# Danio rerio rbm17 – Splicing factor 45 [A0A8M2BC07]

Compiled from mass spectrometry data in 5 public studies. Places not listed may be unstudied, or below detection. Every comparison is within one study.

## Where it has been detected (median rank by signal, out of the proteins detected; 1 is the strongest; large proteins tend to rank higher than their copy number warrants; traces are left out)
• embryo  rank 1900 of 5700 (2 studies, 1900 to 2000)
• liver  rank 2100 of 5200 (1 study)
• larval trunk  rank 3300 of 6800 (1 study)
• PAC2 cells  rank 3500 of 6400 (1 study)

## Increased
• zebrafish PAC2 embryonic cell line cultured cells | day 28 (late stationary phase) vs day 4 (early exponential phase) | 1.7× (n=3)